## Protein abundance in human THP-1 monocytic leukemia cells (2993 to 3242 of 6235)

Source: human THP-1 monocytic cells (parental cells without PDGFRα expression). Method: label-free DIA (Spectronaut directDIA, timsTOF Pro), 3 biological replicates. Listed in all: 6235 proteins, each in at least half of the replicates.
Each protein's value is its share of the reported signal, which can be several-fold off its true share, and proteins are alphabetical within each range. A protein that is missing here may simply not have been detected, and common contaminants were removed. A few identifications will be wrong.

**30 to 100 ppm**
ABCB10 (ATP-binding cassette sub-family B member 10, mitochondrial); ABHD10 (Palmitoyl-protein thioesterase ABHD10, mitochondrial); ACSS2 (Acetyl-coenzyme A synthetase, cytoplasmic); AHCTF1 (Protein ELYS); AIFM2 (Ferroptosis suppressor protein 1); AK6 (Adenylate kinase isoenzyme 6); AKAP17A (A-kinase anchor protein 17A); ALDH6A1 (Methylmalonate-semialdehyde/malonate-semialdehyde dehydrogenase [acylating], mitochondrial); ANAPC5 (Anaphase-promoting complex subunit 5); ANKHD1 (Ankyrin repeat and KH domain-containing protein 1); APLP2 (Amyloid beta precursor like protein 2); ARFGEF2 (Brefeldin A-inhibited guanine nucleotide-exchange protein 2); ARFIP1 (Arfaptin-1); ARHGAP9 (Rho GTPase-activating protein 9).
ARID2 (AT-rich interactive domain-containing protein 2); ASCC1 (Activating signal cointegrator 1 complex subunit 1); ASL (Argininosuccinate lyase); ATP1B1 (Sodium/potassium-transporting ATPase subunit beta-1); ATP2A3 (Sarcoplasmic/endoplasmic reticulum calcium ATPase 3); ATP6V0A1 (V-type proton ATPase 116 kDa subunit a 1); ATP6V0A2 (V-type proton ATPase 116 kDa subunit a 2); B3GAT3 (Galactosylgalactosylxylosylprotein 3-beta-glucuronosyltransferase 3); BCL2L13 (Bcl-2-like protein 13); BOD1L1 (Biorientation of chromosomes in cell division protein 1-like 1); BRD2 (Bromodomain-containing protein 2); CAMK1 (Calcium/calmodulin-dependent protein kinase type 1); CBR3 (Carbonyl reductase [NADPH] 3); CCDC88B (Coiled-coil domain-containing protein 88B).
CCNA2 (Cyclin-A2); CCNK (Cyclin-K); CD74 (HLA class II histocompatibility antigen gamma chain); CDC40 (Pre-mRNA-processing factor 17); CDK5 (Cyclin-dependent kinase 5); CDK9 (Cyclin-dependent kinase 9); CDKAL1 (Threonylcarbamoyladenosine tRNA methylthiotransferase); CEBPD (CCAAT/enhancer-binding protein delta); CENPV (Centromere protein V); CEP250 (Centrosome-associated protein CEP250); CGAS (Cyclic GMP-AMP synthase); CHD8 (Chromodomain-helicase-DNA-binding protein 8); CHEK1 (Serine/threonine-protein kinase Chk1); CHM (Rab proteins geranylgeranyltransferase component A 1).
COQ9 (Ubiquinone biosynthesis protein COQ9, mitochondrial); CPNE2 (Copine-2); CTSH (Pro-cathepsin H); CUL4B (Cullin-4B); CXorf38 (Uncharacterized protein CXorf38); CYB5R1 (NADH-cytochrome b5 reductase 1); DCAF13 (DDB1- and CUL4-associated factor 13); DCAF8 (DDB1- and CUL4-associated factor 8); DCTD (Deoxycytidylate deaminase); DCTN4 (Dynactin subunit 4); DCTPP1 (dCTP pyrophosphatase 1); DDX10 (Probable ATP-dependent RNA helicase DDX10); DDX28 (Probable ATP-dependent RNA helicase DDX28); DDX51 (ATP-dependent RNA helicase DDX51).
DDX60 (Probable ATP-dependent RNA helicase DDX60); DECR2 (Peroxisomal 2,4-dienoyl-CoA reductase [(3E)-enoyl-CoA-producing]); DENND3 (DENN domain-containing protein 3); DERA (Deoxyribose-phosphate aldolase); DHTKD1 (2-oxoadipate dehydrogenase complex component E1); DIMT1 (Dimethyladenosine transferase); DNAAF10 (Dynein axonemal assembly factor 10); DNAJC13 (DnaJ homolog subfamily C member 13); DUSP23 (Dual specificity protein phosphatase 23); EFL1 (Elongation factor-like GTPase 1); ELL (RNA polymerase II elongation factor ELL); EMC7 (Endoplasmic reticulum membrane protein complex subunit 7); ETFDH (Electron transfer flavoprotein-ubiquinone oxidoreductase, mitochondrial); EXOC5 (Exocyst complex component 5).
EXOC7 (Exocyst complex component 7); EXOC8 (Exocyst complex component 8); EXOSC1 (Exosome complex component CSL4); FAM107B (Protein FAM107B); FBXL12 (F-box/LRR-repeat protein 12); FGD3 (FYVE, RhoGEF and PH domain-containing protein 3); FHL3 (Four and a half LIM domains protein 3); FNTA (Protein farnesyltransferase/geranylgeranyltransferase type-1 subunit alpha); FOXP1 (Forkhead box protein P1); FTO (Alpha-ketoglutarate-dependent dioxygenase FTO); GATB (Glutamyl-tRNA(Gln) amidotransferase subunit B, mitochondrial); GMFB (Glia maturation factor beta); GNE (Bifunctional UDP-N-acetylglucosamine 2-epimerase/N-acetylmannosamine kinase); GTF2B (Transcription initiation factor IIB).
HACD3 (Very-long-chain (3R)-3-hydroxyacyl-CoA dehydratase 3); HARS2 (Histidine--tRNA ligase, mitochondrial); HCK (Tyrosine-protein kinase HCK); HEATR5B (HEAT repeat-containing protein 5B); HPF1 (Histone PARylation factor 1); HSPA2 (Heat shock-related 70 kDa protein 2); IAH1 (Isoamyl acetate-hydrolyzing esterase 1 homolog); IFIT1 (Antiviral innate immune response effector IFIT1); IFT27 (Intraflagellar transport protein 27 homolog); INCENP (Inner centromere protein); INTS1 (Integrator complex subunit 1); INTS2 (Integrator complex subunit 2); IPO8 (Importin-8); IREB2 (Iron-responsive element-binding protein 2).
ITGAM (Integrin alpha-M); ITPRID2 (Protein ITPRID2); JMJD1C (Probable JmjC domain-containing histone demethylation protein 2C); KAT8 (Histone acetyltransferase KAT8); KIF22 (Kinesin-like protein KIF22); KPNA6 (Importin subunit alpha-7); KTI12 (Protein KTI12 homolog); LSM14A (Protein LSM14 homolog A); LYSMD2 (LysM and putative peptidoglycan-binding domain-containing protein 2); MAD1L1 (Mitotic spindle assembly checkpoint protein MAD1); MAEA (E3 ubiquitin-protein transferase MAEA); MAN2A1 (Alpha-mannosidase 2); MAPKAPK2 (MAP kinase-activated protein kinase 2); MARK2 (Serine/threonine-protein kinase MARK2).
MBD3 (Methyl-CpG-binding domain protein 3); MCEMP1 (Mast cell-expressed membrane protein 1); MCU (Calcium uniporter protein, mitochondrial); MED15 (Mediator of RNA polymerase II transcription subunit 15); MGAT1 (Alpha-1,3-mannosyl-glycoprotein 2-beta-N-acetylglucosaminyltransferase); MIA3 (Transport and Golgi organization protein 1 homolog); MMS22L (Protein MMS22-like); MOB4 (MOB-like protein phocein); MRPL20 (Large ribosomal subunit protein bL20m); MRPL21 (Large ribosomal subunit protein bL21m); MRPL27 (Large ribosomal subunit protein bL27m); MRPL30 (Large ribosomal subunit protein uL30m); MRPL46 (Large ribosomal subunit protein mL46); MRPL48 (Large ribosomal subunit protein mL48).
MRPS30 (Large ribosomal subunit protein mL65); MSTO1 (Protein misato homolog 1); MTA1 (Metastasis-associated protein MTA1); NACC1 (Nucleus accumbens-associated protein 1); NAF1 (H/ACA ribonucleoprotein complex non-core subunit NAF1); NAGK (N-acetyl-D-glucosamine kinase); NBAS (NBAS subunit of NRZ tethering complex); NCAPH2 (Condensin-2 complex subunit H2); NCEH1 (Neutral cholesterol ester hydrolase 1); NCF2 (Neutrophil cytosol factor 2); NCK1 (SH2/SH3 adapter protein NCK1); NDRG3 (Protein NDRG3); NECAP2 (Adaptin ear-binding coat-associated protein 2); NFKB1 (Nuclear factor NF-kappa-B p105 subunit).
NIP7 (60S ribosome subunit biogenesis protein NIP7 homolog); NOSIP (Nitric oxide synthase-interacting protein); NRAS (GTPase NRas); NT5C (5'(3')-deoxyribonucleotidase, cytosolic type); NUCB1 (Nucleobindin-1); NUDT14 (Uridine diphosphate glucose pyrophosphatase NUDT14); NUF2 (Kinetochore protein Nuf2); NUP188 (Nucleoporin NUP188); OBI1 (ORC ubiquitin ligase 1); OGA (Protein O-GlcNAcase); ORC2 (Origin recognition complex subunit 2); OSBPL5 (Oxysterol-binding protein-related protein 5); PACC1 (Proton-activated chloride channel); PALM2AKAP2 (PALM2-AKAP2 fusion protein).
PALS2 (Protein PALS2); PARN (Poly(A)-specific ribonuclease PARN); PHF3 (PHD finger protein 3); PIGK (GPI-anchor transamidase); PIH1D1 (PIH1 domain-containing protein 1); PLCB2 (1-phosphatidylinositol 4,5-bisphosphate phosphodiesterase beta-2); PLEKHF2 (Pleckstrin homology domain-containing family F member 2); PLEKHO2 (Pleckstrin homology domain-containing family O member 2); PLS3 (Plastin-3); POLDIP2 (Polymerase delta-interacting protein 2); POLR2G (DNA-directed RNA polymerase II subunit RPB7); PPOX (Protoporphyrinogen oxidase); PRKAA1 (5'-AMP-activated protein kinase catalytic subunit alpha-1); PRKAR2B (cAMP-dependent protein kinase type II-beta regulatory subunit).
PROCR (Endothelial protein C receptor); PUDP (Pseudouridine-5'-phosphatase); PUM2 (Pumilio homolog 2); RAB33A (Ras-related protein Rab-33A); RAB3D (Ras-related protein Rab-3D); RAB44 (Ras-related protein Rab-44); RAF1 (RAF proto-oncogene serine/threonine-protein kinase); RAP2B (Ras-related protein Rap-2b); RARS2 (Probable arginine--tRNA ligase, mitochondrial); RBM19 (Probable RNA-binding protein 19); RBM4 (RNA-binding protein 4); RMC1 (Regulator of MON1-CCZ1 complex); RNF13 (E3 ubiquitin-protein ligase RNF13); RNF181 (E3 ubiquitin-protein ligase RNF181).
RNF214 (RING finger protein 214); RNF31 (E3 ubiquitin-protein ligase RNF31); RNF5 (E3 ubiquitin-protein ligase RNF5); RPF1 (Ribosome production factor 1); RPS27A (Ubiquitin-ribosomal protein eS31 fusion protein); RPS27L (Ribosomal protein eS27-like); SAP130 (Histone deacetylase complex subunit SAP130); SAR1B (Small COPII coat GTPase SAR1B); SASH3 (SAM and SH3 domain-containing protein 3); SCAF1 (Splicing factor, arginine/serine-rich 19); SCAF8 (SR-related and CTD-associated factor 8); SDR39U1 (Epimerase family protein SDR39U1); SEC24B (Protein transport protein Sec24B); SERINC1 (Serine incorporator 1).
SETDB1 (Histone-lysine N-methyltransferase SETDB1); SHOC2 (Leucine-rich repeat protein SHOC-2); SLC12A9 (Solute carrier family 12 member 9); SLC30A1 (Proton-coupled zinc antiporter SLC30A1); SNF8 (Vacuolar-sorting protein SNF8); SNTB1 (Beta-1-syntrophin); SNX17 (Sorting nexin-17); SPG21 (Maspardin); SPI1 (Transcription factor PU.1); SRFBP1 (Serum response factor-binding protein 1); SRP19 (Signal recognition particle 19 kDa protein); SRPK2 (SRSF protein kinase 2); SSH3 (Protein phosphatase Slingshot homolog 3); STBD1 (Starch-binding domain-containing protein 1).
STK25 (Serine/threonine-protein kinase 25); STX18 (Syntaxin-18); SUGP1 (SURP and G-patch domain-containing protein 1); SUPV3L1 (ATP-dependent RNA helicase SUPV3L1, mitochondrial); TAB1 (TGF-beta-activated kinase 1 and MAP3K7-binding protein 1); TAOK1 (Serine/threonine-protein kinase TAO1); TARBP1 (tRNA (guanosine(18)-2'-O)-methyltransferase TARBP1); TBK1 (Serine/threonine-protein kinase TBK1); TFIP11 (Tuftelin-interacting protein 11); TKFC (Triokinase/FMN cyclase); TMEM205 (Transmembrane protein 205); TMEM214 (Transmembrane protein 214); TOR1A (Torsin-1A); TOX4 (TOX high mobility group box family member 4).
TPK1 (Thiamine pyrophosphokinase 1); TRRAP (Transformation/transcription domain-associated protein); TUBB3 (Tubulin beta-3 chain); TUT1 (Speckle targeted PIP5K1A-regulated poly(A) polymerase); UBE3C (Ubiquitin-protein ligase E3C); UBFD1 (Ubiquitin domain-containing protein UBFD1); UBQLN2 (Ubiquilin-2); UBR1 (E3 ubiquitin-protein ligase UBR1); UBR5 (E3 ubiquitin-protein ligase UBR5); UCK2 (Uridine-cytidine kinase 2); UNC13D (Protein unc-13 homolog D); UTP14A (U3 small nucleolar RNA-associated protein 14 homolog A); UTP20 (Small subunit processome component 20 homolog); UTRN (Utrophin).
VIPAS39 (Spermatogenesis-defective protein 39 homolog); VPS16 (Vacuolar protein sorting-associated protein 16 homolog); VPS35L (VPS35 endosomal protein-sorting factor-like); VPS45 (Vacuolar protein sorting-associated protein 45); WDFY2 (WD repeat and FYVE domain-containing protein 2); WIZ (Protein Wiz); YEATS4 (YEATS domain-containing protein 4); YLPM1 (YLP motif-containing protein 1); ZCCHC3 (Zinc finger CCHC domain-containing protein 3); ZMAT2 (Zinc finger matrin-type protein 2); ZMYND8 (MYND-type zinc finger-containing chromatin reader ZMYND8); ZNF516 (Zinc finger protein 516).